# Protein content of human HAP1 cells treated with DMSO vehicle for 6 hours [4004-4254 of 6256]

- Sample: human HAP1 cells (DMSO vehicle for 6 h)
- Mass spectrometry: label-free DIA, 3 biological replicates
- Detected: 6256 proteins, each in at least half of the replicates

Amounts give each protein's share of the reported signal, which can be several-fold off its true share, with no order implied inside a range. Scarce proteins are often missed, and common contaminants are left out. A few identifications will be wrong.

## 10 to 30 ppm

- ABCA3
- ACADS
- ADAM9
- AEBP2
- AIF1L
- AKAP13
- AKT1S1
- AKT2
- ALG13
- ALG6
- ANKLE2
- ARHGAP19
- ARL5B
- ARL6IP6
- ARRDC1
- ATG9A
- ATRAID
- B3GAT3
- BACC1
- BCAR1
- BCL10
- BOLA3
- BRMS1
- C4A/C4B
- CADM1
- CADM4
- CAMK2G/CAMK2B
- CAMSAP1
- CARMIL1
- CBR4
- CBX8
- CCDC88C
- CD55
- CD70
- CDC25C
- CDC45
- CDCA2
- CDCA5
- CDK2AP1/CDK2AP2
- CENPE
- CEP43
- CERS6
- CETN3
- CGAS
- CHAC2
- CHD8
- CHMP7
- CHUK
- CLGN
- CNOT6
- COBLL1
- COG1
- CRABP1
- CTSA
- CUSTOS
- CYB5R1
- CYFIP2
- DECR2
- DESI2
- DGLUCY
- DIS3L2
- DMAC2
- DNAJB4
- DOHH
- DPH6
- DPYSL3
- DYRK1A/DYRK1B
- EFR3A
- ERAL1
- ERCC2
- FADD
- FAM114A2
- FAM3A
- FBXL12
- FBXO3
- FKBP15
- FN3KRP
- FNBP1
- GDAP1
- GM2A
- GMPR
- GNB1L
- GNPAT
- GNPNAT1
- GOLGA5
- GPC3
- GSE1
- GSTM2/GSTM1/GSTM4
- GSTM3
- GTF2A1
- GTF2H2C/GTF2H2
- GTPBP10
- GUK1
- HACL1
- HDDC3
- HDHD2
- HERC2
- HIF1AN
- HINT3
- HMCES
- INTS12
- INTS5
- ISCU
- ITGAV
- ITSN2
- JADE3
- KCMF1
- KCTD3
- KDM2B
- KHDRBS3
- KIF3A
- KIN
- KLHDC4
- KRI1
- L1RE1
- LANCL2
- LEMD3
- LRCH2
- LRRC8D
- LRSAM1
- MAD2L2
- MAPRE2
- MARS2
- MCCC2
- MED17
- MED23
- MEX3B/MEX3A/MEX3D/…
- MINDY3
- MIOS
- MKRN2
- MOB3A
- MOSPD2
- MRFAP1
- MRPL27
- MRPL30
- MRPL35
- MRPS21
- MRPS30
- MTMR12
- MVB12A
- MYCBP2
- NAA40
- NAP1L5
- NAPRT
- NCAPH2
- NEDD1
- NEPRO
- NFATC2IP
- NOL8
- NPEPL1
- NSMCE3
- ORMDL2/ORMDL1
- PANK4
- PARD6G/PARD6A/PARD6B
- PARG
- PCBD2
- PDIA5
- PFKFB3
- PGGT1B
- PIGK
- PIK3C2A
- PIK3R2
- PIKFYVE
- PIP4K2B/PIP4K2A
- PISD
- PLEKHA7
- PLXNB2
- PPIL2
- PPIL3
- PPP1R2B/PPP1R2
- PPP4R3B
- PRKX/PRKY
- PRR11
- PSEN2/PSEN1
- PSTPIP2
- PUS3
- QRSL1
- RAB12
- RAB27A
- RAF1
- RASA1
- RBBP6
- RBM19
- RBMX2
- RCN3
- REL
- RGS10
- RHBDD2
- RIMOC1
- RPP25L
- RTN4IP1
- SAC3D1
- SDHD
- SEC24D
- SELENOO
- SELENOS
- SELENOW
- SESN2/SESN3
- SETD7
- SIAE
- SIRT2
- SKA1
- SPAST
- SPIN1
- STXBP1
- SURF1
- SYVN1
- TADA3
- TAF8
- TAF9B/TAF9
- TARBP2
- TASOR2
- TBC1D4
- THG1L
- TIMM22
- TMEM230
- TMEM38B
- TMEM47
- TMEM65
- TMF1
- TMUB1
- TOMM22
- TOMM5
- TOP3A
- TRABD
- TRAPPC13
- TRIM21
- TRIM65
- TRIM67/TRIM9
- TRIOBP
- TRMT10A
- TTC28
- TTI1
- TTI2
- TUBA3C/TUBA1A/TUBA3D/…
- TXN2
- UBAC2
- UBE3C
- VAV2
- VMP1
- VWA8
- WDFY1
- WDR55
- WIPI2
- WNK2
- ZBTB21
- ZC3H13
- ZCRB1
- ZFPL1
- ZNF414
- ZNF609